## Whole-cell proteome of Mycolicibacterium smegmatis mc2155 across aerobic growth and hypoxic persistence (rows 1–217 of 2607)

Mycolicibacterium (formerly Mycobacterium) smegmatis is a soil bacterium that needs oxygen to grow. When it runs out of oxygen in sealed cultures, it survives in a non-dividing persistent state, disposing of excess reducing power by making hydrogen. Cell pellets were collected from aerobically growing, transitioning and hypoxic cultures, and their proteins were pooled here to show what the cells contain overall.

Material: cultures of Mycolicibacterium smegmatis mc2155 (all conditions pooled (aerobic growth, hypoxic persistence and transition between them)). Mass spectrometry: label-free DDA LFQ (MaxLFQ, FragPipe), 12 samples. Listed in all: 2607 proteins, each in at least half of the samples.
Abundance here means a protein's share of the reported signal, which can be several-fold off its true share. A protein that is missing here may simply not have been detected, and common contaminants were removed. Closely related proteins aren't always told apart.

| symbol | protein name | amount (ppm) | detected in |
| --- | --- | --- | --- |
| rpsD | Small ribosomal subunit protein uS4 | 11000 | 12/12 |
| groEL2 | Chaperonin GroEL 2 | 11000 | 12/12 |
| MSMEG_5789 | Putative thiosulfate sulfurtransferase | 11000 | 12/12 |
| gapA | Glyceraldehyde-3-phosphate dehydrogenase | 9100 | 12/12 |
| tuf | Elongation factor Tu | 8700 | 12/12 |
| rplX | Large ribosomal subunit protein uL24 | 8600 | 12/12 |
| sodA | Superoxide dismutase [Mn] | 8000 | 12/12 |
| MSMEG_6431 | HTH cro/C1-type domain-containing protein | 7600 | 12/12 |
| glnA | Glutamine synthetase | 7500 | 12/12 |
| MSMEG_0024 | Peptidyl-prolyl cis-trans isomerase | 7400 | 12/12 |
| MSMEG_1807 | Biotin carboxylase | 7300 | 12/12 |
| glpK | Glycerol kinase | 6700 | 12/12 |
| groES | Co-chaperonin GroES | 6500 | 12/12 |
| MSMEG_4757 | Enoyl-CoA hydratase 2 | 6400 | 12/12 |
| atpD | ATP synthase subunit beta | 6300 | 12/12 |
| rpsI | Small ribosomal subunit protein uS9 | 6200 | 12/12 |
| rpsS | Small ribosomal subunit protein uS19 | 6000 | 12/12 |
| MSMEG_3950 | Universal stress protein MSMEG_3950/MSMEI_3859 | 5900 | 12/12 |
| MSMEG_4328 | 3-oxoacyl-[acyl-carrier-protein] synthase 2 | 5300 | 12/12 |
| MSMEG_6636 | Superoxide dismutase | 4900 | 12/12 |
| MSMEG_4327 | 3-oxoacyl-[acyl-carrier-protein] synthase 1 | 4900 | 12/12 |
| fadD32 | Long-chain-fatty-acid--AMP ligase FadD32 | 4800 | 12/12 |
| etfA | Electron transfer flavoprotein, alpha subunit | 4500 | 12/12 |
| cspA | Probable cold shock protein A | 4500 | 12/12 |
| MSMEG_3932 | 14 kDa antigen | 4400 | 11/12 |
| MSMEG_5733 | Universal stress protein family protein | 4400 | 12/12 |
| MSMEG_1635 | Nitroreductase family protein | 4300 | 12/12 |
| MSMEG_3811 | Universal stress protein family protein, putative | 4300 | 12/12 |
| pckG | Phosphoenolpyruvate carboxykinase [GTP] | 4300 | 12/12 |
| clpC1 | ATP-dependent Clp protease ATP-binding subunit ClpC1 | 4200 | 12/12 |
| MSMEG_4270 | Adenosine kinase | 4200 | 12/12 |
| rpoA | DNA-directed RNA polymerase subunit alpha | 4000 | 12/12 |
| panB | 3-methyl-2-oxobutanoate hydroxymethyltransferase | 4000 | 12/12 |
| rpsA | Small ribosomal subunit protein bS1 | 3900 | 12/12 |
| MSMEG_1813 | Propionyl-CoA carboxylase beta chain | 3900 | 12/12 |
| MSMEG_5790 | Uncharacterized protein MSMEG_5790/MSMEI_5637 | 3800 | 12/12 |
| MSMEG_1654 | Isocitrate dehydrogenase | 3800 | 12/12 |
| hup | DNA-binding protein HupB | 3600 | 12/12 |
| MSMEG_4263 | Cytochrome bc1 complex cytochrome b subunit | 3500 | 12/12 |
| MSMEG_4329 | Propionyl-CoA carboxylase beta chain | 3500 | 12/12 |
| serA | D-3-phosphoglycerate dehydrogenase | 3400 | 12/12 |
| rplM | Large ribosomal subunit protein uL13 | 3400 | 12/12 |
| MSMEG_6189 | Transcriptional regulator, Crp/Fnr family protein | 3300 | 12/12 |
| MSMEG_4920 | Probable acetyl-CoA acetyltransferase | 3300 | 12/12 |
| dapD | 2,3,4,5-tetrahydropyridine-2,6-dicarboxylate N-succinyltransferase | 3200 | 12/12 |
| MSMEG_4313 | Glyoxalase/bleomycin resistance protein/dioxygenase | 3200 | 12/12 |
| MSMEG_1030 | Monooxygenase | 3200 | 12/12 |
| MSMEG_4985 | Carbonic anhydrase | 3100 | 12/12 |
| rplP | Large ribosomal subunit protein uL16 | 3100 | 12/12 |
| rpsE | Small ribosomal subunit protein uS5 | 2900 | 12/12 |
| MSMEG_5715 | Bac_luciferase domain-containing protein | 2900 | 12/12 |
| ndk | Nucleoside diphosphate kinase | 2800 | 12/12 |
| ilvE | Branched-chain-amino-acid aminotransferase | 2800 | 12/12 |
| MSMEG_5273 | Beta-ketoadipyl CoA thiolase | 2700 | 12/12 |
| metK | S-adenosylmethionine synthase | 2700 | 12/12 |
| MSMEG_2010 | Stress responsive A/B Barrel Domain superfamily protein | 2700 | 12/12 |
| MSMEG_0643 | Extracellular solute-binding protein, family protein 5, putative | 2700 | 12/12 |
| rplS | Large ribosomal subunit protein bL19 | 2700 | 12/12 |
| rpoC | DNA-directed RNA polymerase subunit beta' | 2600 | 12/12 |
| sucB | Dihydrolipoamide acetyltransferase component of pyruvate dehydrogenase complex | 2600 | 12/12 |
| pgk | Phosphoglycerate kinase | 2600 | 12/12 |
| MSMEG_5246 | NAD(P)H nitroreductase | 2600 | 12/12 |
| kshA | 3-ketosteroid-9-alpha-monooxygenase, oxygenase component | 2500 | 12/12 |
| acnA | Aconitate hydratase A | 2500 | 12/12 |
| mIHF | Integration host factor | 2500 | 12/12 |
| MSMEG_4684 | Ribose 5-phosphate isomerase | 2400 | 12/12 |
| tkt | Transketolase | 2400 | 12/12 |
| MSMEG_1809 | Sulfurtransferase | 2400 | 12/12 |
| lpdA | Dihydrolipoyl dehydrogenase | 2400 | 12/12 |
| fbpB | Diacylglycerol acyltransferase/mycolyltransferase Ag85B | 2400 | 12/12 |
| atpA | ATP synthase subunit alpha | 2400 | 12/12 |
| MSMEG_5639 | Enoyl-CoA hydratase | 2400 | 12/12 |
| tig | Trigger factor | 2300 | 12/12 |
| thrC | Threonine synthase | 2300 | 12/12 |
| rplE | Large ribosomal subunit protein uL5 | 2300 | 12/12 |
| hybC | Hydrogenase-2, large subunit | 2300 | 12/12 |
| ald | Alanine dehydrogenase | 2300 | 12/12 |
| ribBA | Riboflavin biosynthesis protein RibBA | 2300 | 12/12 |
| gltA | Citrate synthase | 2300 | 12/12 |
| sdhB | Succinate dehydrogenase, iron-sulfur protein | 2200 | 12/12 |
| garA | Glycogen accumulation regulator GarA | 2200 | 12/12 |
| serC | Phosphoserine aminotransferase | 2200 | 12/12 |
| MSMEG_6142 | UDP-glucose 4-epimerase | 2100 | 12/12 |
| MSMEG_5412 | Immunogenic protein MPT63 | 2100 | 12/12 |
| acsA | Acetyl-coenzyme A synthetase | 2100 | 12/12 |
| aroG | Phospho-2-dehydro-3-deoxyheptonate aldolase AroG | 2000 | 12/12 |
| fgd | F420-dependent glucose-6-phosphate dehydrogenase | 2000 | 12/12 |
| rpsB | Small ribosomal subunit protein uS2 | 2000 | 12/12 |
| ahcY | Adenosylhomocysteinase | 2000 | 12/12 |
| MSMEG_6391 | Propionyl-CoA carboxylase beta chain | 1900 | 12/12 |
| gyrA | DNA gyrase subunit A | 1900 | 12/12 |
| greA | Transcription elongation factor GreA | 1900 | 12/12 |
| MSMEG_3620 | Bac_luciferase domain-containing protein | 1900 | 12/12 |
| rplO | 50S ribosomal protein L15 | 1900 | 12/12 |
| MSMEG_4646 | Pyruvate synthase | 1900 | 12/12 |
| acpM | Meromycolate extension acyl carrier protein | 1900 | 12/12 |
| rplQ | Large ribosomal subunit protein bL17 | 1900 | 12/12 |
| proS | Proline--tRNA ligase | 1900 | 12/12 |
| MSMEG_3952 | NAD(P)H nitroreductase acg | 1900 | 12/12 |
| pyk | Pyruvate kinase | 1900 | 12/12 |
| sufC | FeS assembly ATPase SufC | 1900 | 12/12 |
| rplB | Large ribosomal subunit protein uL2 | 1800 | 12/12 |
| MSMEG_1682 | Flavin-containing monooxygenase FMO | 1800 | 12/12 |
| pruA | L-glutamate gamma-semialdehyde dehydrogenase | 1800 | 12/12 |
| MSMEG_6192 | DUF4177 domain-containing protein | 1800 | 12/12 |
| MSMEG_6284 | Cyclopropane-fatty-acyl-phospholipid synthase | 1800 | 12/12 |
| kgd | Multifunctional 2-oxoglutarate metabolism enzyme | 1800 | 12/12 |
| tpiA | Triosephosphate isomerase | 1800 | 12/12 |
| MSMEG_1681 | Endoribonuclease L-PSP superfamily protein | 1800 | 12/12 |
| typA | 50S ribosomal subunit assembly factor BipA | 1800 | 12/12 |
| sdhA | Succinate dehydrogenase flavoprotein subunit | 1800 | 12/12 |
| glyA | Serine hydroxymethyltransferase | 1800 | 12/12 |
| fumC | Fumarate hydratase class II | 1800 | 12/12 |
| aceE | Pyruvate dehydrogenase E1 component | 1700 | 12/12 |
| mspB | Porin MspB | 1700 | 12/12 |
| adk | Adenylate kinase | 1700 | 12/12 |
| eno | Enolase | 1700 | 12/12 |
| rplD | Large ribosomal subunit protein uL4 | 1700 | 12/12 |
| argS | Arginine--tRNA ligase | 1700 | 12/12 |
| panC | Pantothenate synthetase | 1700 | 12/12 |
| MSMEG_3689 | Sodium:solute symporter | 1700 | 12/12 |
| wag31 | Cell wall synthesis protein Wag31 | 1700 | 12/12 |
| katG2 | Catalase-peroxidase 2 | 1700 | 12/12 |
| MSMEG_1165 | Nucleotide-binding protein MSMEG_1165 | 1700 | 12/12 |
| MSMEG_2669 | Hydrolase | 1700 | 12/12 |
| aceA | Isocitrate lyase | 1700 | 12/12 |
| MSMEG_2382 | 5-carboxymethyl-2-hydroxymuconate delta-isomerase | 1700 | 12/12 |
| rplL | 50S ribosomal protein L7/L12 | 1700 | 12/12 |
| rpoB | DNA-directed RNA polymerase subunit beta | 1700 | 12/12 |
| ilvC | Ketol-acid reductoisomerase (NADP(+)) | 1700 | 12/12 |
| MSMEG_6746 | Oxidoreductase, aldo/keto reductase family protein | 1700 | 12/12 |
| MSMEG_5680 | Glyoxalase family protein | 1700 | 12/12 |
| purL | Phosphoribosylformylglycinamidine synthase subunit PurL | 1700 | 12/12 |
| MSMEG_1934 | ATP-binding protein | 1600 | 12/12 |
| rplN | Large ribosomal subunit protein uL14 | 1600 | 12/12 |
| MSMEG_4535 | Trehalase | 1600 | 12/12 |
| MSMEG_3513 | Enhanced intracellular survival protein | 1600 | 12/12 |
| rpsO | Small ribosomal subunit protein uS15 | 1600 | 12/12 |
| pheT | Phenylalanine--tRNA ligase beta subunit | 1600 | 12/12 |
| ettA | Energy-dependent translational throttle protein EttA | 1600 | 12/12 |
| MSMEG_3645 | BFN domain-containing protein | 1600 | 12/12 |
| MSMEG_0814 | Membrane protein | 1600 | 12/12 |
| rplY | 50S ribosomal protein L25 | 1600 | 12/12 |
| MSMEG_3942 | AAA family ATPase | 1600 | 10/12 |
| rplW | Large ribosomal subunit protein uL23 | 1600 | 12/12 |
| MSMEG_4262 | Cytochrome bc1 complex Rieske iron-sulfur subunit | 1600 | 12/12 |
| pyc | Pyruvate carboxylase | 1500 | 12/12 |
| MSMEG_4321 | DUF3052 domain-containing protein | 1500 | 12/12 |
| MSMEG_6941 | R3H domain-containing protein | 1500 | 12/12 |
| MSMEG_2731 | Uncharacterized protein MSMEG_2731/MSMEI_2664 | 1500 | 12/12 |
| atpG | ATP synthase gamma chain | 1500 | 12/12 |
| MSMEG_4396 | Isochorismatase hydrolase | 1500 | 12/12 |
| sucC | Succinate--CoA ligase [ADP-forming] subunit beta | 1500 | 12/12 |
| MSMEG_4971 | Oxidoreductase | 1500 | 12/12 |
| carD | RNA polymerase-binding transcription factor CarD | 1500 | 11/12 |
| rpsF | Small ribosomal subunit protein bS6 | 1500 | 12/12 |
| MSMEG_1033 | Ribonucleoside-diphosphate reductase subunit beta | 1500 | 12/12 |
| MSMEG_4533 | Sulfate-binding protein | 1500 | 12/12 |
| MSMEG_6392 | Polyketide synthase | 1500 | 12/12 |
| mca | Mycothiol S-conjugate amidase | 1400 | 12/12 |
| guaA | GMP synthase [glutamine-hydrolyzing] | 1400 | 12/12 |
| metE | 5-methyltetrahydropteroyltriglutamate--homocysteine methyltransferase | 1400 | 12/12 |
| MSMEG_2407 | Aldo-keto reductase MSMEG_2407/MSMEI_2346 | 1400 | 12/12 |
| MSMEG_3745 | MutT/nudix family protein | 1400 | 12/12 |
| purD | Phosphoribosylamine--glycine ligase | 1400 | 12/12 |
| MSMEG_0859 | Transcriptional regulator, TetR family protein | 1400 | 12/12 |
| rpsT | Small ribosomal subunit protein bS20 | 1400 | 12/12 |
| MSMEG_1574 | Glutamate decarboxylase | 1400 | 12/12 |
| gnd | 6-phosphogluconate dehydrogenase, decarboxylating | 1400 | 12/12 |
| katG1 | Catalase-peroxidase 1 | 1400 | 12/12 |
| MSMEG_6454 | Bac_luciferase domain-containing protein | 1400 | 12/12 |
| nrdE1 | Ribonucleoside-diphosphate reductase subunit alpha 1 | 1300 | 12/12 |
| MSMEG_4272 | HesB/YadR/YfhF family protein | 1300 | 8/12 |
| MSMEG_6329 | Glycolipid-binding domain-containing protein | 1300 | 12/12 |
| rplF | Large ribosomal subunit protein uL6 | 1300 | 12/12 |
| MSMEG_1652 | O-acetylhomoserine sulfhydrylase | 1300 | 12/12 |
| MSMEG_3507 | Fructose-bisphosphate aldolase class 1 | 1300 | 12/12 |
| MSMEG_6086 | Antibiotic biosynthesis monooxygenase domain protein | 1300 | 12/12 |
| MSMEG_4367 | Formamidase | 1300 | 12/12 |
| prfB | Peptide chain release factor 2 | 1300 | 12/12 |
| MSMEG_6257 | Aspartokinase | 1300 | 12/12 |
| MSMEG_6353 | Delta3,5-delta2,4-dienoyl-CoA isomerase | 1300 | 12/12 |
| xylB | Xylulose kinase | 1300 | 12/12 |
| moxR | ATPase, MoxR family protein | 1200 | 12/12 |
| MSMEG_5270 | Cystathionine beta-synthase | 1200 | 12/12 |
| MSMEG_6743 | Lactoylglutathione lyase | 1200 | 12/12 |
| MSMEG_5265 | Putative cystathionine gamma-synthase | 1200 | 12/12 |
| ffh | Signal recognition particle protein | 1200 | 12/12 |
| MSMEG_0002 | 6-phosphogluconate dehydrogenase, decarboxylating | 1200 | 12/12 |
| sucD | Succinate--CoA ligase | 1200 | 12/12 |
| rpsM | Small ribosomal subunit protein uS13 | 1200 | 12/12 |
| MSMEG_6565 | N-acetyltransferase domain-containing protein | 1200 | 12/12 |
| MSMEG_6524 | ABC Polyamine/Opine/Phosphonate transporter, periplasmic ligand binding protein | 1200 | 12/12 |
| MSMEG_2261 | DUF1641 domain-containing protein | 1200 | 12/12 |
| MSMEG_1634 | Probable forkhead-associated protein | 1200 | 12/12 |
| MSMEG_1047 | Nudix hydrolase | 1200 | 12/12 |
| MSMEG_4199 | YbhB/YbcL family Raf kinase inhibitor-like protein | 1200 | 12/12 |
| MSMEG_2080 | Putative acyl-CoA dehydrogenase | 1200 | 12/12 |
| MSMEG_1684 | Primosomal protein | 1200 | 12/12 |
| MSMEG_4268 | Cytochrome-c oxidase | 1200 | 12/12 |
| groEL1 | Chaperonin GroEL 1 | 1100 | 12/12 |
| MSMEG_2839 | Transcriptional accessory protein | 1100 | 12/12 |
| guaB | Inosine-5'-monophosphate dehydrogenase | 1100 | 12/12 |
| etfB | Electron transfer flavoprotein, beta subunit | 1100 | 12/12 |
| ppm1 | Polyprenol monophosphomannose synthase | 1100 | 12/12 |
| MSMEG_5871 | HIT family protein | 1100 | 12/12 |
| dnaK | Chaperone protein DnaK | 1100 | 12/12 |
| mmsA | Methylmalonate-semialdehyde dehydrogenase | 1100 | 12/12 |
| pgi | Glucose-6-phosphate isomerase | 1100 | 12/12 |
| gpmA | 2,3-bisphosphoglycerate-dependent phosphoglycerate mutase | 1100 | 12/12 |
| prs | Ribose-phosphate pyrophosphokinase | 1100 | 12/12 |
| MSMEG_6193 | Anion-transporting ATPase | 1100 | 12/12 |
| pyrG | CTP synthase | 1100 | 12/12 |
| dnaJ | Chaperone protein DnaJ | 1100 | 12/12 |
| MSMEG_0386 | NAD dependent epimerase/dehydratase family protein | 1100 | 12/12 |
| hemL | Glutamate-1-semialdehyde 2,1-aminomutase | 1100 | 12/12 |
| pepA | Probable cytosol aminopeptidase | 1000 | 12/12 |

Alongside the expected ribosomal proteins, chaperonins, glycolytic enzymes and elongation factor Tu, several universal stress proteins (MSMEG_3950, MSMEG_5733, MSMEG_3811) rank among the most abundant, consistent with the hypoxia-induced stress response that is part of the pooled conditions. Enzymes of mycolic acid and fatty acid synthesis, including the KasA and KasB ketoacyl synthases (MSMEG_4327, MSMEG_4328) and FadD32, are also prominent, reflecting the lipid-rich mycobacterial cell envelope.